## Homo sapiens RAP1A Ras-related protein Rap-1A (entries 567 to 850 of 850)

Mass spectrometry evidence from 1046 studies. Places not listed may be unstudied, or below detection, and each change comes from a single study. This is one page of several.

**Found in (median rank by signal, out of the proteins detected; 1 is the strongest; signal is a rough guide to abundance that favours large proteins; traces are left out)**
A549-hACE2 cells (Homo sapiens with Severe acute respiratory syndrome coronavirus 2): rank 4300 of 6700 (1 study)
A549-hACE2 cells: rank 4300 of 6700 (1 study)
HCCLM3 cells: rank 4100 of 5800 (1 study)
HFFF-TERT fibroblasts (Homo sapiens with Human betaherpesvirus 5): rank 4500 of 7000 (2 studies, 3600 to 5300)
MEL202 R625G-DEG cells: rank 4800 of 7900 (1 study)
Hep3B2.1-7 cells: rank 4400 of 6600 (1 study)
COR-L24 cells: rank 5000 of 8500 (1 study)
mesangial cells: rank 4500 of 6800 (1 study)
giant cell tumor of bone cells: rank 4600 of 7000 (1 study)
A2780 cells: rank 4900 of 7600 (2 studies, 4600 to 5200)
iPSC-derived cardiac cells: rank 4700 of 6800 (1 study)
OV81.2 cells: rank 4800 of 7200 (1 study)
TT cells: rank 5100 of 8100 (1 study)
MD55A3 cells: rank 5100 of 7700 (1 study)
HEK293 Flp-In cells: rank 5400 of 8400 (1 study)
LS1034 cells: rank 5400 of 7900 (1 study)
SW1463 cells: rank 5800 of 8600 (1 study)

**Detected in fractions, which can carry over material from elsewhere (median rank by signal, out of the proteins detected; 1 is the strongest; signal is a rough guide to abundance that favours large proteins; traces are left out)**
A549 cells, early endosomes (Homo sapiens with Influenza A virus): rank 18 of 7400 (1 study)
P493-6 cells, membranes: rank 12 of 2700 (1 study)
A549 cells, late endosomes (Homo sapiens with Influenza A virus): rank 30 of 7200 (1 study)
U2OS cells, mitochondrial membranes: rank 53 of 3600 (1 study)
T cells, extracellular vesicles: rank 43 of 560 (1 study)
neuroblastoma xenograft, plasma membrane: rank 140 of 4300 (1 study)
white matter, extracellular vesicles: rank 130 of 3500 (1 study)
HEK293F cells, microsomes: rank 140 of 3500 (1 study)
iPSC-derived astrocytes, extracellular vesicles: rank 140 of 3600 (1 study)
Expi293F cells, extracellular vesicles: rank 130 of 2900 (1 study)
Kelly cells, plasma membrane: rank 150 of 3400 (1 study)
red blood cells, membranes: rank 76 of 770 (2 studies, 55 to 98)
iPSC-derived astrocytes, extracellular vesicles (Homo sapiens with JC polyomavirus): rank 170 of 3600 (1 study)
NB-EBC1 cells, plasma membrane: rank 220 of 5000 (1 study)
urine, extracellular vesicles: rank 130 of 1600 (6 studies, 78 to 700)
monocyte-derived macrophages, cell surface: rank 95 of 890 (1 study)
IMR-5 cells, plasma membrane: rank 230 of 4500 (1 study)
IMR-90 cells, soluble fraction: rank 290 of 7100 (1 study)
N/TERT keratinocytes, cell surface: rank 180 of 2800 (1 study)
THP-1 macrophages, lipid droplets: rank 150 of 1600 (1 study)
DOK cells, migrasomes: rank 180 of 2300 (1 study)
SK-N-BE(2)-C cells, plasma membrane: rank 280 of 4900 (1 study)
NCCIT cells, membranes: rank 240 of 3400 (1 study)
OVCAR-8 cells, cell surface: rank 150 of 1300 (1 study)
NBL-S cells, plasma membrane: rank 290 of 4800 (1 study)
NGP cells, plasma membrane: rank 320 of 5500 (1 study)
HEK293 cells, mitochondria: rank 240 of 3100 (4 studies, 150 to 630)
NLF cells, plasma membrane: rank 290 of 4300 (1 study)
brain, extracellular vesicles: rank 220 of 2400 (2 studies, 100 to 330)
HEK293T cells, REEP5-positive ER membrane vesicles: rank 280 of 3700 (1 study)
ARPE-19 cells, early endosomes: rank 230 of 2600 (1 study)
brain white matter, myelin: rank 370 of 4600 (1 study)
SH-SY5Y cells, plasma membrane: rank 380 of 4600 (1 study)
aorta, anion exchange late peak: rank 190 of 1200 (1 study)
HCT116 cells, extracellular vesicles: rank 140 of 630 (1 study)
B cells, cell surface (Homo sapiens with Human gammaherpesvirus 4): rank 120 of 410 (1 study)
red blood cells, membrane vesicles: rank 120 of 410 (1 study)
prefrontal cortex, large extracellular vesicles: rank 200 of 1100 (1 study)
aorta, whole extract: rank 220 of 1200 (1 study)
HEK293T cells, extracellular vesicles: rank 350 of 3100 (2 studies, 110 to 590)
ARPE-19 cells, late endosomes: rank 310 of 2400 (1 study)
HEK293T cells, SEC61b-positive ER membrane vesicles: rank 270 of 1700 (1 study)
spinal cord, synaptoneurosomes: rank 490 of 5500 (1 study)
ascites, extracellular vesicles: rank 360 of 2900 (1 study)
BJ fibroblasts, protein aggregates: rank 260 of 1500 (1 study)
naive pluripotent stem cells, chromatin: rank 520 of 5600 (1 study)
SK-N-AS cells, plasma membrane: rank 460 of 4400 (1 study)
MCF-7 cells, extracellular vesicles: rank 340 of 2300 (2 studies, 320 to 370)
lung, extracellular vesicles: rank 310 of 1800 (1 study)
MOLM-14 cells, extracellular vesicles: rank 390 of 2800 (1 study)
MCF10A cells, extracellular vesicles: rank 230 of 1000 (3 studies, 170 to 270)
frontal cortex, sarkosyl-insoluble fraction: rank 340 of 2100 (1 study)
blood plasma, extracellular vesicles: rank 340 of 2100 (2 studies, 98 to 580)
glomerulus, extracellular matrix-enriched fraction: rank 240 of 1100 (1 study)
PLB-985 cells, extracellular vesicles: rank 290 of 1500 (1 study)
MDA-MB-231 cells, extracellular vesicles: rank 260 of 1200 (5 studies, 110 to 320)
PLB-985 cells, extracellular vesicles (Homo sapiens with Aspergillus fumigatus): rank 300 of 1500 (1 study)
BLaER1 cells, chromatin: rank 540 of 4800 (1 study)
aorta, heparin cation exchange peak: rank 340 of 1900 (1 study)
aorta, anion exchange early peak: rank 280 of 1200 (1 study)
ARPE-19 cells, extracellular vesicles: rank 360 of 1700 (1 study)
middle frontal gyrus, membranes: rank 360 of 1700 (1 study)
K562 cells, lysosomes: rank 540 of 3700 (1 study)
HEK293T cells, microsomes: rank 700 of 6400 (1 study)
fibroblasts, organelles: rank 730 of 6700 (1 study)
liver, RIPA-soluble fraction: rank 430 of 2200 (1 study)
cerebral cortex, microvessels: rank 710 of 6100 (1 study)
kidney tubulointerstitium, extracellular matrix-enriched fraction: rank 360 of 1500 (1 study)
HEK293F cells, cytoplasm: rank 710 of 5700 (1 study)
HCT116 cells, membranes: rank 480 of 2400 (1 study)
fibroblasts, organelles (Homo sapiens with Murine respirovirus): rank 840 of 6700 (1 study)
amniotic fluid, extracellular vesicles: rank 600 of 3400 (3 studies, 380 to 940)
SHEP21N cells, membranes: rank 590 of 3200 (1 study)
skin, cellular extract: rank 410 of 1500 (1 study)
HCT116 cells, nucleus: rank 720 of 4700 (1 study)
MRC-5 cells, membranes: rank 580 of 2800 (1 study)
HIPEC cells, extracellular vesicles: rank 520 of 2200 (1 study)
lung, soluble fraction: rank 530 of 2300 (1 study)
BEL-1 cells, cell surface: rank 540 of 2300 (1 study)
HIPEC cells, extracellular vesicles (Homo sapiens with Human betaherpesvirus 5): rank 530 of 2300 (1 study)
LAPC-4 cells, extracellular vesicles: rank 840 of 5600 (1 study)
HFFF-TERT fibroblasts, cell surface: rank 490 of 1900 (2 studies, 300 to 680)
TOM-1 cells, cell surface: rank 560 of 2300 (1 study)
SUP-B15 cells, cell surface: rank 570 of 2300 (1 study)
REH cells, cell surface: rank 570 of 2300 (1 study)
BV-173 cells, cell surface: rank 600 of 2500 (1 study)
C91/PL cells, virions (Homo sapiens with Human T-lymphotropic virus 1): rank 560 of 2100 (1 study)
HEK293 cells, nucleoplasm: rank 780 of 4000 (1 study)
K562 cells, lysosomal insoluble fraction: rank 740 of 3600 (1 study)
K562 cells, mitochondria insoluble fraction: rank 650 of 2700 (1 study)
Jurkat cells, extracellular vesicles: rank 760 of 3600 (1 study)
HEK293T cells, mitochondria: rank 670 of 2800 (1 study)
appendix, lysosome-enriched fraction: rank 590 of 2100 (1 study)
RS4;11 cells, cell surface: rank 660 of 2600 (1 study)
liver, low-speed pellet: rank 780 of 3600 (1 study)
PNT2 cells, membranes: rank 720 of 3000 (1 study)
SEM cells, cell surface: rank 650 of 2400 (1 study)
PANC-1 cells, extracellular vesicles: rank 680 of 2500 (1 study)
T128 cells, cell surface: rank 720 of 2800 (1 study)
rhabdomyosarcoma cells, membranes: rank 920 of 4500 (1 study)
plasma cells, cell surface: rank 840 of 3500 (1 study)
K562 cells, mitochondria: rank 800 of 3100 (1 study)
HEK293F cells, nucleus: rank 1000 of 5100 (1 study)
HEK293 cells, Sarkosyl-soluble fraction: rank 870 of 3300 (1 study)
EBV B lymphoblastoid cells, cell surface: rank 800 of 2700 (1 study)
glioblastoma cells, mitochondria-associated membranes: rank 1300 of 7500 (1 study)
myoblasts, membranes: rank 870 of 3000 (1 study)
RPE1 cells, chromatin: rank 1100 of 4600 (1 study)
IMR-90 cells, insoluble fraction: rank 1600 of 7300 (1 study)
HEK293 cells, chromatin: rank 1300 of 4500 (1 study)
fibroblasts, nucleus: rank 1600 of 6600 (1 study)
fibroblasts, nucleus (Homo sapiens with Murine respirovirus): rank 1700 of 6600 (1 study)
HBEC34-KT cells, culture medium: rank 1500 of 5000 (1 study)
iPSC-derived cardiac fibroblast matrix, decellularized extracellular matrix: rank 1700 of 5700 (1 study)

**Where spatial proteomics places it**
plasma membrane: U2OS cells, Flp-In 293 cells, MRC-5 cells, fibroblasts, HFFF2 cells, liver, HEK293 cells, SGBS preadipocytes, iNeurons, CFBE41o- cells, A549 cells

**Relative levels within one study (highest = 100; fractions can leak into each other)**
hCMEC/D3 cells plasma membrane 100, HBMEC/ciB cells plasma membrane 71, hCMEC/D3 cells crude membranes 63, HBMEC/ciB cells crude membranes 46
HCC70 cells 100, HCC1937 cells 78, MCF7 cells 70, BT-549 cells 54, down to HCC1187 cells 36
HCC38 cells 100, BT-20 cells 76, MCF7 cells 68, HCC1419 cells 64, down to T47D cells 41
HCC1937 cells 100, HCC2157 cells 71, MDA-MB-468 cells 65, MDA-MB-231 cells 65, down to HCC1599 cells 49
foreskin fibroblasts 100, induced pluripotent stem cells 27, embryoid bodies 24
TALL-104 cells 100, COG-LL-356h cells 94, CCRF-SB cells 88, TMD5 cells 66, down to MOLT-14 cells 23
KYSE-270 cells 100, SU.86.86 cells 74, COR-L24 cells 16, TT cells 13
foreskin fibroblasts 100, 2102Ep cells 34, embryonic stem cells 33
PNT2 cells membranes 100, Caco-2 cells membranes 44, SK-BR-3 cells membranes 13
fractions of trophectoderm stem cells: extracellular vesicles 100
adipocytes 100, white adipose tissue 22, stromal vascular fraction 18
SNU-387 cells 100, HuH-1 cells 61, HuH-6 cells 60, SNU-182 cells 54, down to PH5CH hepatocytes 33
SW1990 cells 100, AsPC-1 cells 54, Panc 10.05 cells 41, PANC-1 cells 29, down to MIA PaCa-2 cells 22
SNU-387 cells 100, HuH-1 cells 61, Huh-6 cells 61, SNU-182 cells 55, down to PH5CH cells 34
GIN31 cells membranes 100, GIN8 cells membranes 86, GIN28 cells membranes 85, astrocytes membranes 47
SK-OV-3 cells 100, JHOC-5 cells 84, KURAMOCHI cells 77, OVSAHO cells 57, down to NIH:OVCAR-3 cells 20
fractions of DiFi cells: extracellular vesicles 100, heavy extracellular vesicles 33
fractions of HEK293T cells: REEP5-positive ER membrane vesicles 100, microsomes 42, whole 15

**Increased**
6 Gy irradiation (48 h) vs untreated, in PBRM1 knockout cells — human 1BR3-hTERT immortalized fibroblasts — 1.4× (n=2)
term vs second trimester gestation — extracellular vesicles isolated from human amniotic fluid — 1.6× (n=6)
EBV infection (7 days) vs uninfected — primary B cells isolated from human peripheral blood and cultured — 1.3× (n=3)
hESC-macrophage engraftment vs no macrophages, day 3 — engineered cardiac microtissues from human embryonic stem cell-derived cardiomyocytes and fibroblasts — 1.5× (n=7)
day 43 vs day 0 of differentiation — human cerebral organoids derived from stem cells — 1.4× (n=4)
day 70 vs day 0 of differentiation — human cerebral organoids derived from stem cells — 1.8× (n=4)
day 120 vs day 0 of differentiation — human cerebral organoids derived from stem cells — 1.8× (n=4)
inflamed Crohn's disease vs non-IBD control — colon mucosa from surgical resections of humans — 1.7× (n=8)
14 days of differentiation (PBS) vs undifferentiated — human neural stem cells differentiated in culture for 14 days vs human neural stem cells in culture — 2× (n=3)
90 days of differentiation vs undifferentiated stem cells — human neocortex-derived neuroepithelial stem cell cultures — 2.8× (n=3)
120 days of differentiation vs undifferentiated stem cells — human neocortex-derived neuroepithelial stem cell cultures — 2.4× (n=2)
embryoid body differentiation vs undifferentiated stem cells — embryoid bodies differentiated from human HS980 embryonic stem cells vs human HS980 embryonic stem cells — 1.3× (n=3)
HSV-1 infection 36 h vs 0 h — human gingival fibroblasts cultured in vitro — 2× (n=3)
HSV-1 infection 48 h vs 0 h — human gingival fibroblasts cultured in vitro — 2.1× (n=3)
HSV-1 infection 72 h vs 0 h — human gingival fibroblasts cultured in vitro — 2.4× (n=3)
5 µM FRB44 vs untreated — patient-derived GNS166 glioma stem cells cultured as adherent neural stem cell cultures — 2.5× (n=4)
5 µM FRB56 vs untreated — patient-derived GNS166 glioma stem cells cultured as adherent neural stem cell cultures — 2.4× (n=4)
gefitinib-resistant HCC827/GR vs parental HCC827 — human HCC827 lung adenocarcinoma cells — 1.8× (n=3)
TGFB1 (10 ng/mL, 48 h) vs untreated — human HCCLM3 hepatocellular carcinoma cells — 1.6× (n=3)
CSC-enriched spheroids in serum-free 3D culture vs adherent parental cells in serum-containing medium — human HCT116 colorectal cancer cells — 4.5× (n=3)
MG132 vs DMSO in complete medium — human HEK293T cells — 2.2× (n=4)
MG132 vs DMSO in cysteine-free medium — human HEK293T cells — 2.9× (n=4)
day 12 of hepatogenic differentiation vs day 0 undifferentiated — human induced pluripotent stem cells undergoing hepatogenic differentiation — 4.1× (n=4)
day 12 of HC3X differentiation vs day 0 undifferentiated — human induced pluripotent stem cells undergoing hepatogenic differentiation — 7.6× (n=4)
sodium butyrate (0.5 mM, 5 days) vs undifferentiated — human HL-60 clone 15 cells — 1.6× (n=4)
narciclasine (24 h) vs DMSO — human HMC3 microglial cells — 1.7× (n=3)
Torin2 (24 h) vs DMSO — human HMC3 microglial cells — 1.6× (n=3)
PHLDA1 silencing vs control shRNA — human IMR-32 neuroblastoma cells stably transduced with shRNA lentivirus — 1.7× (n=5)
Inflachromene (5 days) vs untreated — proliferative early-passage human IMR90 lung fibroblasts — 1.5× (n=3)
induced hepatocytes vs iPSCs, both control — induced hepatocytes differentiated from human iPSCs in culture vs human induced pluripotent stem cells — 3.9× (n=5)
day 15 vs day 9 of differentiation — human iPSC-derived NGN2-induced glial-free excitatory neurons (igNeurons) differentiated from iPSCs — 1.6× (n=3)
day 14 of neuronal induction vs undifferentiated iPSCs — human iPSC-derived cells carrying doxycycline-inducible NGN2, cultured feeder-free — 1.7× (n=3)
day 60 vs day 5 of maturation, wild type — human iPSC-derived cardiomyocytes — 5.5× (n=3)
day 60 vs day 5 of maturation, cTnC D65A mutant — human iPSC-derived cardiomyocytes — 16× (n=3)
day 17 of differentiation vs day 0 — human induced pluripotent stem cells differentiated into keratinocytes in culture — 4.2× (n=5)
day 9 of differentiation vs day 0 iPSCs — human Ff-I01 iPSCs differentiated into hepatocyte-like cells in 2D culture — 1.8× (n=3)
day 11 of differentiation vs day 0 iPSCs — human Ff-I01 iPSCs differentiated into hepatocyte-like cells in 2D culture — 3.2× (n=3)
day 13 of differentiation vs day 0 iPSCs — human Ff-I01 iPSCs differentiated into hepatocyte-like cells in 2D culture — 6.3× (n=3)
day 17 of differentiation vs day 0 iPSCs — human Ff-I01 iPSCs differentiated into hepatocyte-like cells in 2D culture — 14× (n=2)
day 21 of differentiation vs day 0 iPSCs — human Ff-I01 iPSCs differentiated into hepatocyte-like cells in 2D culture — 13× (n=3)
apical-out suspension culture vs Matrigel culture, both in differentiation medium for 6 days — human jejunal enteroids derived from adult stem cells — 3.9× (n=4)
chronic BRAF-inhibitor resistant vs parental, both DMSO-treated — human K029A melanoma cells — 1.6× (n=3)
MYLIP knockdown vs non-targeting control — lysosomes isolated by Lyso-IP from human K562 CRISPRi cells (total lysosomal extract) — 1.4× (n=3)
severe alcohol-related hepatitis vs healthy liver — RIPA-insoluble protein fraction of human liver tissue — 1.6× (n=11)
severe alcohol-related hepatitis vs alcohol-related cirrhosis — RIPA-insoluble protein fraction of human liver tissue — 1.7× (n=11)
10 nM R1881 vs ethanol vehicle — human LNCaP cells grown in charcoal-stripped serum medium — 1.5× (n=3)
day 15 of differentiation vs day 0, wild type — human LUHMES cells differentiated towards neurons in culture — 1.6× (n=3)
E14 (1 µM, 18 h) vs DMSO — human MM.1S multiple myeloma cells — 1.9× (n=4)
interleukin-4 (M2a polarisation) vs M-CSF-only control — surface proteins of human monocyte-derived macrophages differentiated in culture from CD14+ blood monocytes — 2.3× (n=2)
CAF-induced MDSC vs immature dendritic cells — monocyte-derived myeloid cells from healthy human blood donors — 1.6× (n=3)
day 59 duct-like organoids vs day 13 pancreatic progenitors — pancreatic cells differentiated in vitro from human embryonic stem cell line HUES8 — 1.5× (n=3)
blood frozen at -80 °C for 21 days vs fresh, extruded vesicles — erythrocyte membrane vesicles extruded from ghosts of human donor erythrocytes — 3.6× (n=3)
day 18 vs day 0 of neuronal induction, 2D culture — human ReNcell neural stem cells differentiated into neurons — 1.4× (n=2)
day 3 vs day 0 of neuronal induction, 3D culture — human ReNcell neural stem cells differentiated into neurons — 1.3× (n=2)
day 8 vs day 0 of neuronal induction, 3D culture — human ReNcell neural stem cells differentiated into neurons — 1.7× (n=2)
day 18 vs day 0 of neuronal induction, 3D culture — human ReNcell neural stem cells differentiated into neurons — 1.9× (n=2)
retinoic acid in 10% FBS for 6 days vs undifferentiated — human SH-SY5Y neuroblastoma cells — 3.2× (n=3)
retinoic acid then retinoic acid plus TPA in 10% FBS for 6 days vs undifferentiated — human SH-SY5Y neuroblastoma cells — 1.8× (n=3)
retinoic acid in 3% FBS for 6 days vs undifferentiated — human SH-SY5Y neuroblastoma cells — 2.6× (n=3)
periprosthetic joint infection vs non-infectious arthroplasty failure — sonicate fluid from arthroplasty components removed at revision surgery from people — 1.8× (n=24)
TNF plus cycloheximide (24 h) vs before treatment — culture supernatant of human THP-1 cells — quantified only in 24 h (n=4)
PMA-differentiated M0 macrophages vs undifferentiated THP-1 monocytes — PMA-differentiated human THP-1 macrophages vs human THP-1 cells — 1.7× (n=3)
prostratin vs untreated — human U1 promonocytic cells latently infected with HIV-1 — 1.3× (n=3)
stage T2-T3 grade 3 vs stage Ta grade 1 tumours — urothelial bladder cancer tissue from patients — 14× (n=6)
1 nM R1881 for 28 h vs DMSO — human VCaP prostate cancer cells after 2 days in hormone-deprived medium — 1.7× (n=3)

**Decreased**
22Rv1 prostate cancer cells vs benign RWPE-1 cells, both in MEM — human 22Rv1 prostate cancer cells vs human RWPE-1 benign prostate epithelial cells — 2.1× (n=3)
adrenocortical tumour vs normal adrenal tissue — adrenal gland tissue from children — 1.7× (n=32)
24 h after induction vs uninduced, both DMSO vehicle — chromatin fraction of human BLaER1 cells — 1.5× (n=3)
7 days storage vs immediate processing, citrate tube — large extracellular vesicles isolated from blood plasma of healthy adults — 2.7× (n=3)
bone marrow (immature) reticulocytes vs circulating reticulocytes — human bone marrow reticulocytes vs human circulating reticulocytes isolated from peripheral blood — 1.7× (n=4)
trastuzumab-resistant vs parental — human BT-474 breast cancer cells — 3.4×
primary colorectal cancer tumour vs normal colon tissue — formalin-fixed paraffin-embedded tissue from colorectal cancer patients — 2× (n=16)
MARCHF6 knockout vs non-targeting control — human HEK293T cells — 1.3× (n=3)
high-dose deoxynivalenol vs DMSO vehicle — differentiated human HepaRG hepatocyte-like cells — quantified only in DMSO control (n=4)
simvastatin (25 µM, 48 h) vs vehicle control — human HepG2 cells — quantified only in control (n=3, technical repeats)
vaccinia virus infection (18 h) vs mock — human HFFF-TERT fibroblasts, cell-surface glycoprotein enrichment — 2.5× (n=2)
25 µM mitragynine (24 h) vs DMSO vehicle — human HT-29 colorectal adenocarcinoma cells — quantified only in vehicle control (n=5)
iPSC 201B7 vs parental dermal fibroblasts — human induced pluripotent stem cells 201B7 vs human dermal fibroblasts HDF1388 in culture — 4.1× (n=3)
aneurysm tissue without thrombus vs control aorta — infrarenal abdominal aorta tissue from human adults — 3.1× (n=5)
JC polyomavirus infection (day 28) vs mock infection — small extracellular vesicles from the supernatant of human iPSC-derived astrocytes — 1.5× (n=4)
hepatocellular carcinoma tumor vs adjacent non-tumor tissue — liver tissue from patients with hepatocellular carcinoma — 1.7× (n=124)
LNCaP prostate cancer cells vs benign RWPE-1 cells, both in MEM — human LNCaP prostate cancer cells vs human RWPE-1 benign prostate epithelial cells — 2.1× (n=3)
lung tumor vs normal tumor-adjacent tissue — lung tissue of non-small cell lung cancer patients — 1.9× (n=25)
co-culture with neural progenitor cells vs spheroids alone — human MCF-7 breast cancer cells FACS-sorted from 3D spheroids — 1.8× (n=4)
YKL-06-102 (24 h) vs DMSO — human MM.1S multiple myeloma cells — 1.4× (n=2)
baicalein vs control, both stimulated with TGF-β1 — human MRC-5 lung fibroblast cells — 1.9× (n=3)
differentiated vs undifferentiated, wild type — human SH-SY5Y neuroblastoma cells — 1.5× (n=3)
temozolomide for 6 days vs untreated — human U251 glioblastoma cells under continuous temozolomide treatment — 1.8× (n=5)
TBXT-inhibiting DARPin D4 vs control DARPin E3_5, both with non-targeting sgRNA — human UM-Chor1 chordoma cells expressing Cas9 — 2.5× (n=3)
recipients 4 weeks after transplantation vs donors before transplantation — urine of people in living kidney transplantation — 2× (n=23)
recipients 1 year after transplantation vs donors before transplantation — urine of people in living kidney transplantation — 1.8× (n=4)
TA shRNA knockdown vs no knockdown, both with doxycycline for 9 days — human WaGa Merkel cell carcinoma cells — 2× (n=3)
TA shRNA knockdown vs wild type (10 days) — human WaGa Merkel cell carcinoma cells — 1.6× (n=3)

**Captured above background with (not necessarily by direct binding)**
MyrPalm-BirA* with biotin vs non-targeted BirA* — streptavidin pull-downs from sucrose-gradient fractions of human cells expressing MyrPalm-BirA* vs streptavidin pull-downs from sucrose-gradient fractions of human cells expressing BirA* — quantified only in MyrPalm plus biotin (n=2)
CD47 pull-down vs control vector — anti-HA pull-downs from human glioblastoma cells — 2.2× (n=3)
SH-SZT2 pull-down (starved) vs SH-GFP pull-down — anti-Strep pull-downs from human HEK293 Flp-In T-REx cells inducibly expressing SH-tagged bait — 8.4× (n=6)
AIFM1-HA pull-down vs mock — anti-HA pull-downs from human HEK293T AIFM1 knockout cells — quantified only in AIFM1-HA (n=4)
ATG7(2) pull-down vs empty vector pull-down — anti-FLAG pull-downs from human Huh7 cells — quantified only in ATG7(2) bait (n=3)
3D spheroids (tumor-initiating cell enriched) vs 2D culture — human L3.6pl pancreatic cancer cells — 1.4× (n=2)
3D spheroids (tumor-initiating cell enriched) vs 2D culture — human L3.6sl pancreatic cancer cells — 1.3× (n=2)
galectin-9 IP vs isotype IgG IP — anti-galectin-9 immunoprecipitates from human monocyte-derived dendritic cells vs anti-IgG isotype control immunoprecipitates from human monocyte-derived dendritic cells — 2× (n=3)

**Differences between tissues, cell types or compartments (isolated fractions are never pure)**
primary adipocytes vs stromal vascular fraction — Homo sapiens — 5× higher (n=7)
density fraction 4 (endo-lysosomal-enriched EVs) vs fraction 1 (plasma membrane-enriched EVs) — extracellular vesicles isolated by density gradient from postmortem brain tissue of individuals with Alzheimer's disease — 2× lower (n=8)
density fraction 7 (mitochondria-enriched EVs) vs fraction 4 (endo-lysosomal-enriched EVs) — extracellular vesicles isolated by density gradient from postmortem brain tissue of individuals with Alzheimer's disease — 2.1× lower (n=8)
density fraction 8 vs fraction 1 — extracellular vesicles isolated by density gradient from postmortem brain tissue of individuals with Alzheimer's disease — 5.8× lower (n=5)
immune-enriched vs tumor-enriched cellular neighborhood — archival FFPE triple-negative breast cancer tissue, laser-microdissected cellular neighborhoods — 3.2× higher (n=4)
membrane/organelle fraction vs cytosol, resting cells — Homo sapiens CD4+ T cells — 2.7× higher (n=3)
exomeres vs extracellular vesicle pellet, 2D culture — conditioned medium of human DiFi colorectal cancer cells — quantified only in EV pellet 2D (n=3)
supermeres vs extracellular vesicle pellet, 2D culture — conditioned medium of human DiFi colorectal cancer cells — quantified only in EV pellet 2D (n=3)
non-vesicular fraction vs small EVs — conditioned medium of human DiFi colorectal cancer cells grown in a 3D hollow-fiber bioreactor — quantified only in Small EVs (n=4)
embryonic stem cells vs foreskin fibroblasts — Homo sapiens — 3× lower (n=3)
fibroblasts vs iPSCs — Homo sapiens — 3.8× higher (n=3)
microsomes vs cell lysate — human HEK293T cells expressing cleavable epitope-tagged REEP5 — 2.6× higher (n=3)
microsomes vs cell lysate — human HEK293T cells expressing cleavable epitope-tagged SEC61b — 1.9× higher (n=3)
HLE cells vs PH5CH hepatocytes — Homo sapiens — 1.5× higher (n=3)
30,000 g pellet vs 10,000 g pellet — extracellular vesicles from conditioned medium of human Jurkat cells — 2× higher (n=3)
100,000 g pellet vs 10,000 g pellet — extracellular vesicles from conditioned medium of human Jurkat cells — 4.1× higher (n=3)
KURAMOCHI vs NIHOVCAR3 cells — Homo sapiens — 3.5× higher (n=6)
CD44-negative GLAST-negative oligodendrocyte-like cells vs CD44-positive GLAST-positive astrocyte-like cells — sorted cells of the IDH1-mutant astrocytoma-derived line LGG275 after growth factor withdrawal — 1.7× lower (n=3)
extracellular vesicle fraction vs soluble factor fraction — serum-free conditioned medium of human MRC5 lung fibroblasts — 8.2× higher (n=5)
nucleus vs cytosol — human neural stem cells — 1.5× higher (n=4)
stroma vs tumor epithelium — Homo sapiens — 2× higher (n=15)
PC3 vs 22RV1 cells, both vehicle controls in full medium — Homo sapiens — 2.1× higher (n=2)
skull vs pelvis — Homo sapiens — 1.7× higher (n=15)
small extracellular vesicles vs cell lysate — human SW480 colorectal cancer cells — quantified only in SW480 sEV (n=3)
large extracellular vesicles vs cell lysate — human SW480 colorectal cancer cells — quantified only in SW480 lEV (n=3)
small extracellular vesicles vs cell lysate — human SW620 colorectal cancer cells — quantified only in SW620 sEV (n=3)
large extracellular vesicles vs cell lysate — human SW620 colorectal cancer cells — quantified only in SW620 lEV (n=3)
small membrane-bound remnants vs cell lysate — human SW620 colorectal cancer cells — quantified only in SW620 sMB-R (n=3)
extracellular vesicles vs whole cell lysate — Homo sapiens trophectoderm stem cells — quantified only in EVs (n=6)
purified myelin vs white matter homogenate — Homo sapiens white matter — 1.7× higher (n=2)
white matter vs cortex in control brain — laser-microdissected formalin-fixed post-mortem human brain tissue — 5.7× higher (n=3)

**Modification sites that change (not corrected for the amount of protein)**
K149 acetylation (P62834): KANSL2 knockout vs wild type — human JJN3 multiple myeloma cells — 1.3× lower (n=4)
Y159 phosphotyrosine (P62834): CRP-XL (10 µg/ml, 5 min) vs resting — washed blood platelets from healthy adult volunteers — 2.3× lower (n=5)